Mus musculus Ascc3 (Activating signal cointegrator 1 complex subunit 3)

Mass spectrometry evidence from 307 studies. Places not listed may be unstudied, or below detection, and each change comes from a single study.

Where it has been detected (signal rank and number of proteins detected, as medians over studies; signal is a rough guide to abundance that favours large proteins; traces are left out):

* ML-1 cells [no. 250 of 7000 (1 study)]
* B16-F10 cells [no. 310 of 7400 (1 study)]
* Hepa 1-6 cells [no. 340 of 7800 (1 study)]
* feces [no. 150 of 990 (1 study)]
* MH22a cells [no. 580 of 6300 (1 study)]
* lymph node T cells [no. 860 of 7000 (1 study)]
* colon epithelium (Mus musculus with Citrobacter rodentium) [no. 820 of 6300 (1 study)]
* NSC-34 cells [no. 840 of 6300 (1 study)]
* N9 microglia [no. 890 of 6300 (1 study)]
* lineage-negative bone marrow cells [no. 890 of 4000 (1 study)]
* Th2 cells [no. 1300 of 7200 (2 studies, 680 to 1800)]
* MIN6 cells [no. 1200 of 5600 (2 studies, 890 to 1500)]
* cortical astrocytes [no. 1300 of 6500 (1 study)]
* pericytes [no. 1100 of 5000 (1 study)]
* colon epithelial cells [no. 1400 of 6800 (3 studies, 320 to 2600)]
* B16 cells [no. 1400 of 5600 (1 study)]
* KPK cells [no. 1100 of 3700 (1 study)]
* primary neurons [no. 1800 of 9200 (1 study)]
* spermatocytes [no. 1700 of 7000 (1 study)]
* embryo head [no. 1700 of 7400 (1 study)]
* KP-1 cells [no. 1200 of 3600 (1 study)]
* ovary [no. 1600 of 5900 (1 study)]
* Th17 cells [no. 1700 of 6000 (1 study)]
* podocytes [no. 1900 of 7400 (1 study)]
* pancreatic islets [no. 1900 of 7200 (4 studies, 800 to 3000)]
* Paneth cells (Mus musculus with Salmonella enterica) [no. 1500 of 4600 (1 study)]
* cortical GFP-negative cells [no. 1600 of 4700 (1 study)]
* pancreas [no. 2000 of 7000 (3 studies, 200 to 2300)]
* glomeruli [no. 2300 of 9700 (1 study)]
* Paneth cells [no. 1600 of 4600 (1 study)]
* LLC cells [no. 1800 of 5500 (1 study)]
* lung fibroblasts [no. 2100 of 7100 (1 study)]
* activated B cells [no. 2200 of 7800 (2 studies)]
* Ba/F3 cells [no. 1800 of 5300 (2 studies, 1300 to 2400)]
* pancreatic cancer cells [no. 2100 of 7100 (1 study)]
* embryo [no. 1900 of 5700 (1 study)]
* reticulocytes [no. 1300 of 2500 (1 study)]
* iKras PDAC cells [no. 1800 of 5100 (1 study)]
* blood progenitor cells [no. 2400 of 8300 (1 study)]
* TtT/GF cells [no. 1200 of 2000 (1 study)]
* embryonic fibroblasts [no. 2100 of 6400 (18 studies, middle half 1100 to 2700)]
* round spermatids [no. 2100 of 6100 (2 studies, 2000 to 2200)]
* cortical neurons (Mus musculus with West Nile virus) [no. 1900 of 4800 (1 study)]
* preosteoclasts [no. 2000 of 5600 (1 study)]
* hepatoma cells [no. 2500 of 8600 (1 study)]
* hepatocytes [no. 2200 of 6600 (3 studies, 720 to 2800)]
* fibroblasts [no. 2200 of 6400 (2 studies, 980 to 3400)]
* Hoxb8-derived macrophages [no. 2000 of 5100 (2 studies, 1100 to 2800)]
* activated CD4+ T cells [no. 1900 of 4600 (2 studies, 1800 to 2000)]
* granulosa cells [no. 1600 of 3200 (1 study)]
* E0771 cells [no. 2100 of 6000 (1 study)]
* spermatogonia [no. 2400 of 7300 (1 study)]
* skin fibroblasts [no. 2100 of 5400 (1 study)]
* naive CD4+ T cells [no. 1900 of 4200 (2 studies, 1400 to 2400)]
* hippocampal neurons [no. 2700 of 8000 (1 study)]
* head [no. 2300 of 5800 (1 study)]
* B cells [no. 2500 of 6800 (2 studies, 1100 to 4000)]
* testis [no. 2600 of 7200 (5 studies, 1700 to 3000)]
* spinal cord macrophages [no. 2800 of 8400 (1 study)]
* colon (Mus musculus with Citrobacter rodentium) [no. 2100 of 4700 (1 study)]
* cytotoxic T cells [no. 2600 of 6600 (5 studies, 1600 to 3200)]
* lung adenocarcinoma cells [no. 2400 of 5500 (1 study)]
* tenocytes [no. 2500 of 6200 (1 study)]
* bone marrow-derived macrophages [no. 2500 of 6200 (7 studies, 430 to 3200)]
* ileum [no. 2500 of 6100 (1 study)]
* gastruloids [no. 2300 of 5000 (1 study)]
* alveolar macrophages [no. 2100 of 4000 (1 study)]
* C2C12 cells [no. 2600 of 6100 (2 studies, 2100 to 3000)]
* distal colon [no. 2500 of 6000 (1 study)]
* proximal colon [no. 2600 of 5900 (1 study)]
* CD4+ T cells [no. 2800 of 7100 (5 studies, 1400 to 4200)]
* NIH-3T3 cells [no. 2600 of 5700 (5 studies, 2000 to 3400)]
* LM3 cells [no. 2600 of 5800 (1 study)]
* activated splenocytes [no. 2500 of 5000 (1 study)]
* γδT17 cells [no. 2700 of 6100 (1 study)]
* dorsal root ganglion [no. 3300 of 8800 (2 studies, 2200 to 4300)]
* somites [no. 3100 of 7500 (1 study)]
* CD8+ T cells [no. 2900 of 6800 (9 studies, middle half 1300 to 3700)]
* striatum [no. 3000 of 7000 (2 studies, 2500 to 3500)]
* liver sinusoidal endothelial cells [no. 2900 of 6500 (1 study)]
* macrophages [no. 2700 of 5500 (2 studies, 2200 to 3200)]
* cerebral cortex [no. 3200 of 7500 (2 studies, 3100 to 3300)]
* NCU10K cells [no. 2200 of 3600 (1 study)]
* synovial fluid cells [no. 2100 of 3100 (1 study)]
* mini-oocytes [no. 2900 of 6000 (1 study)]
* anterior presomitic mesoderm [no. 3200 of 7500 (1 study)]
* liver [no. 2800 of 5700 (49 studies, middle half 2000 to 3300)]
* cortical neurons [no. 2700 of 5400 (5 studies, 2400 to 4700)]
* embryonic stem cells [no. 2700 of 5300 (18 studies, middle half 1900 to 3200)]
* Pfa1 cells [no. 2400 of 4100 (1 study)]
* AML12 cells [no. 2400 of 4100 (3 studies, 2000 to 2400)]
* mIMCD-3 cells [no. 2700 of 5100 (2 studies, 2400 to 2900)]
* T cells [no. 3100 of 6800 (2 studies, 2000 to 4100)]
* reprogrammed hepatocytes [no. 2300 of 3800 (1 study)]
* spinal cord neural stem cells [no. 2700 of 5400 (1 study)]
* RAW264.7 cells [no. 2700 of 5300 (3 studies, 1600 to 3100)]
* brown adipose tissue [no. 2900 of 6100 (3 studies, 2000 to 4300)]
* bone marrow [no. 3300 of 7600 (2 studies, 2400 to 4200)]
* gastric epithelial cells [no. 2500 of 4400 (1 study)]
* bEnd.3 cells [no. 2800 of 5300 (2 studies, 2600 to 3000)]
* Neuro-2a cells [no. 3300 of 7200 (2 studies, 2400 to 4200)]
* visceral adipose tissue [no. 3600 of 8700 (1 study)]
* IMG microglial cells [no. 3400 of 7700 (2 studies, 3300 to 3600)]
* primary myoblasts [no. 3000 of 6000 (1 study)]
* large intestine [no. 3400 of 7300 (1 study)]
* paw skin [no. 3300 of 6900 (2 studies, 3000 to 3600)]
* cancer-associated fibroblasts [no. 2900 of 5500 (1 study)]
* MutuDC cells [no. 3200 of 6400 (1 study)]
* forebrain excitatory neurons [no. 2700 of 4700 (1 study)]
* colon [no. 3600 of 8200 (4 studies, 2600 to 4100)]
* small intestine [no. 3100 of 6000 (2 studies, 2200 to 4100)]
* full-grown oocytes [no. 2600 of 4200 (1 study)]
* pluripotent stem cells [no. 3400 of 7000 (1 study)]
* posterior presomitic mesoderm [no. 3500 of 7400 (1 study)]
* immortalized bone marrow-derived macrophages [no. 2900 of 5100 (3 studies, 1600 to 3500)]
* retinal progenitor cells [no. 2800 of 4700 (1 study)]
* subcutaneous adipose tissue [no. 3800 of 8700 (1 study)]
* gonadal white adipocytes [no. 3600 of 7600 (1 study)]
* jejunum [no. 3600 of 7600 (2 studies, 3600 to 3700)]
* CLU177 cells [no. 2700 of 4100 (1 study)]
* kidney [no. 3200 of 5900 (13 studies, middle half 2300 to 4300)]
* muscle stem cells [no. 3500 of 6900 (1 study)]
* submandibular gland [no. 2500 of 3600 (1 study)]
* cardiac outflow tract [no. 3300 of 6200 (1 study)]
* AML cells [no. 3200 of 5600 (1 study)]
* sperm [no. 2800 of 4600 (2 studies, 2700 to 3000)]
* MEF cells [no. 3000 of 5100 (1 study)]
* small cell lung cancer cells [no. 3200 of 5700 (1 study)]
* brain [no. 3700 of 7600 (7 studies, 2200 to 5100)]
* natural killer cells [no. 2900 of 4600 (1 study)]
* forebrain [no. 3700 of 7600 (1 study)]
* blood myeloid cells [no. 3400 of 6000 (1 study)]
* spleen B cells [no. 3300 of 5900 (2 studies, 3100 to 3600)]
* spleen [no. 3800 of 7500 (9 studies, middle half 2700 to 4600)]
* CGR8 cells [no. 3400 of 6000 (1 study)]
* microglia [no. 3800 of 7400 (1 study)]
* intestinal organoids [no. 3300 of 5300 (2 studies, 2800 to 3700)]
* hippocampus [no. 4000 of 8000 (2 studies, 3800 to 4300)]
* thymus [no. 4100 of 8000 (1 study)]
* calvarial osteoblasts [no. 3200 of 4800 (1 study)]
* kidney glomerulus [no. 4500 of 8800 (1 study)]
* BV-2 cells [no. 3900 of 6200 (3 studies, 3200 to 4500)]
* midbrain [no. 3500 of 5100 (1 study)]
* bone marrow inflammatory monocytes [no. 4100 of 6700 (1 study)]
* glomerulus [no. 4000 of 6200 (2 studies, 2300 to 5600)]
* cultured microglia [no. 4300 of 7000 (1 study)]
* retina [no. 4400 of 7300 (1 study)]
* lung [no. 4300 of 7000 (9 studies, middle half 3500 to 4600)]
* gonadal adipose tissue [no. 4200 of 6400 (1 study)]
* hematopoietic progenitor cells [no. 4300 of 6600 (1 study)]
* stomach [no. 4700 of 7700 (3 studies, 2900 to 5100)]
* subcutaneous white adipose tissue [no. 4200 of 6100 (1 study)]
* femur [no. 4300 of 6200 (1 study)]
* thalamus [no. 5100 of 8800 (1 study)]
* mast cells [no. 4400 of 6600 (1 study)]
* prefrontal cortex [no. 4300 of 6200 (1 study)]
* splenic red pulp macrophages [no. 4400 of 6400 (1 study)]
* intestine [no. 5000 of 7600 (3 studies, 2900 to 5300)]
* intestinal epithelial cells [no. 5000 of 7300 (1 study)]
* thoracic aorta [no. 5200 of 7900 (1 study)]

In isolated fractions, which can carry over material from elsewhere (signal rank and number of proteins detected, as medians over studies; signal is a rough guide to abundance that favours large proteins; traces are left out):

* J774 macrophages, light membranes [no. 580 of 3100 (1 study)]
* T-cell blasts, exosomes [no. 720 of 3100 (1 study)]
* liver, extracellular matrix [no. 760 of 2800 (1 study)]
* primary myoblasts, cytoplasm [no. 1100 of 3800 (1 study)]
* bone marrow, cytoplasm [no. 1700 of 8000 (1 study)]
* liver, cytoplasm [no. 1900 of 6600 (1 study)]
* bone marrow, membranes [no. 2700 of 8900 (1 study)]

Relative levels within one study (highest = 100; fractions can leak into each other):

* liver 100, kidney 55, brain 53
* liver 100, kidney 69, brain 50
* small intestine 100, bone marrow 91, spleen 82, stomach 77, down to brain 40
* dorsal root ganglion 100, paw skin 60, dorsal spinal cord 9, sciatic nerve 8
* fractions of neural stem cells: cytosol 100, whole 64, nucleus 31

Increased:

* LPS + IL-4 stimulation vs naive, in primary B cells from mouse lymph nodes, activated in culture: 5.5x (n=3)
* activated vs naive, in primary B cells from mouse lymph nodes: 2.8x (n=3)
* LPS and IL-4 (24 h) vs naive, in CD19+ B cells sorted from lymph nodes of adult C57BL/6 mice: 3x (n=3)
* TLR9 ligand added vs none, in wild-type B cells stimulated with anti-IgM and anti-CD40, in splenic CD23+ B cells from mice, purified and stimulated in vitro: 1.3x (n=4)
* TLR9 ligand added vs none, in Rock1 knockout B cells stimulated with anti-IgM and anti-CD40, in splenic CD23+ B cells from mice, purified and stimulated in vitro: 1.3x (n=4)
* anti-CD40 (40 h) vs naive, in B cells purified from lymph nodes of adult C57BL/6 mice: 1.6x (n=3)
* anti-CD40 + IL-4 (40 h) vs naive, in B cells purified from lymph nodes of adult C57BL/6 mice: 2.4x (n=3)
* anti-IgM (40 h) vs naive, in B cells purified from lymph nodes of adult C57BL/6 mice: 2.4x (n=3)
* anti-IgM + anti-CD40 (40 h) vs naive, in B cells purified from lymph nodes of adult C57BL/6 mice: 2.8x (n=3); this study has 2 more such comparisons
* Compound 27 Elovl1 inhibitor (7 days) vs vehicle, in membrane fraction of bone marrow cells from INR leukemic mice co-cultured with bone marrow endothelial cells: 2.1x (n=3)
* Candida albicans infection (5 days) vs PBS injection, in flow-sorted bone marrow neutrophils of adult mice: 3.6x (n=3)
* CD3/CD28 stimulation for 48 h vs not stimulated, Foxk1 knockout, in CD8+ T cells from wild-type mice: 1.8x (n=4)
* Beng50 vs untreated, wild-type cells, in cultured mouse cells with wild-type ZNG1: 1.6x (n=4)
* LPS (6 h) vs untreated, in immortalized mouse macrophages (wild type): 2.3x (n=3)
* Apc/Smad4 intestinal cancer cachexia vs wild-type littermates, females, in liver of C57BL/6N-background mice: 1.9x (n=2)
* Apc/Smad4 intestinal cancer cachexia vs wild-type littermates, males, in liver of C57BL/6N-background mice: 1.3x (n=2)
* valinomycin vs vehicle, in mouse NIH-3T3 fibroblasts: quantified only in Valinomycin (n=3)
* LPS vs untreated, in ROSA control knockout cells, in RAW264.7-Dox-Cas9 mouse macrophage cells with Cas9 induced by doxycycline: 1.6x (n=3)
* Ube2h conditional knockout (Vav1-Cre) vs wild type, in sorted blood reticulocytes of mice: 1.4x (n=3)
* Maea conditional knockout (Vav1-Cre) vs wild type, in sorted blood reticulocytes of mice: 1.4x (n=2)
* Pkp2 conditional knockout vs control, in right ventricle of mice: 1.3x (n=5)
* Mov10l1 conditional knockout vs littermate control, in testes of adult mice: 3.4x (n=5)

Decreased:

* 4 weeks vs 1 week of age, in brain of C57BL/6J mice: 2.7x (n=9)
* Acly shRNA knockdown vs control, in mouse C3H10T1/2 cells: 1.9x (n=3)
* oxaliplatin (50 uM, 48 h) vs vehicle, in cultured dorsal root ganglion explants of adult wild-type mice: 2x (n=4)
* oxaliplatin (25 uM, 48 h) vs vehicle, in cultured dorsal root ganglion explants of adult wild-type mice: 1.7x (n=4)
* 120 h vs 0 h, in mouse embryonic stem cell-derived gastruloids: 1.6x (n=3)
* 6-AN/Cys@ZIF-8 (24 h) vs untreated, in mouse Hepa1-6 hepatoma cells: 1.7x (n=4)

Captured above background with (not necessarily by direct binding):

* BirA*-LSD1 pull-down vs BirA*-NLS, retinoic acid for 24 h, in streptavidin pull-downs from mouse embryonic stem cells stably expressing BirA* fusion proteins: 68x (n=4)
* BirA*-LSD1 pull-down vs BirA*-NLS, retinoic acid for 66 h, in streptavidin pull-downs from mouse embryonic stem cells stably expressing BirA* fusion proteins: quantified only in LSD1 66 h (n=4)
* BMAL1 pull-down vs IgG control, with benzonase, in benzonase-treated chromatin immunoprecipitates from formaldehyde-crosslinked liver of C57BL/6N mice: 2.6x (n=4)
* 5' triphosphate ssRNA vs 5' hydroxyl ssRNA, in nucleic acid affinity pull-downs from lysates of mouse RAW 264.7 macrophages: 1800x (n=4)

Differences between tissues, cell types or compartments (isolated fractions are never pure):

* GFP-positive interneurons vs GFP-negative cells, both sham, in Mus musculus: 3.4x lower (n=6)
* dorsal spinal cord vs dorsal root ganglia, in Mus musculus: 11x lower (n=6)
* kidney vs brain, in Mus musculus: 1.4x higher (n=2)
* kidney vs liver, ZT4, in Mus musculus nuclear extract: 2.2x lower (n=3)
* kidney vs liver, ZT7, in Mus musculus nuclear extract: 2.9x lower (n=3)
* liver vs brain, in Mus musculus: 1.9x higher (n=2)
* liver vs brain, in Mus musculus: 2x higher (n=2)
* lung vs liver, ZT7, in Mus musculus nuclear extract: 4.1x lower (n=3)
* nucleus vs whole cell input, in mouse neural stem cells: 2.1x lower (n=4)
* nucleus vs cytosol, in mouse neural stem cells: 3.3x lower (n=4)
* exosomes vs parental cell lysate, in Mus musculus T-cell blasts: 51x higher (n=3)
* TIS vs parental cell lysate, in Mus musculus T-cell blasts: 18x higher (n=3)
* exosomes vs parental cell lysate, in Mus musculus T-cell blasts: 5.9x higher (n=3)